Bacillus subtilis yfjO, Uncharacterized RNA methyltransferase YfjO

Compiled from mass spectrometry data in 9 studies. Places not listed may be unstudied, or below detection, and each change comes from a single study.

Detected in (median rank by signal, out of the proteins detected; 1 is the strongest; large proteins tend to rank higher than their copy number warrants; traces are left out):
  pellicle biofilm	#1000 of 2500 (1 study)
  cultured cells	#870 of 1700 (6 studies, 430 to 980)
  spores	#820 of 1300 (1 study)
  spores and germinating cells	#890 of 1500 (1 study)

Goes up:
  ymcA deletion vs wild type, before heat shock — Bacillus subtilis cultures grown in LB medium at 37 °C — 2.5-fold (n=3)
  ymcA deletion vs wild type, late exponential phase — Bacillus subtilis 168 cells grown in LB — 2.2-fold (n=4)
  ymcA deletion vs (p)ppGpp0 parent, late exponential phase — Bacillus subtilis 168 cells grown in LB — 2-fold (n=4)

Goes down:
  60 min at 54 °C vs before heat shock, ymcA deletion — Bacillus subtilis cultures grown in LB medium at 37 °C — 2.3-fold (n=3)
  transition phase vs late exponential phase, ymcA deletion — Bacillus subtilis 168 cells grown in LB — 1.6-fold (n=4)
  20 h vs 8 h of biofilm growth — pellicle biofilm of Bacillus subtilis NCIB 3610 — 3.3-fold (n=3)
  32 h vs 8 h of biofilm growth — pellicle biofilm of Bacillus subtilis NCIB 3610 — 2.7-fold (n=3)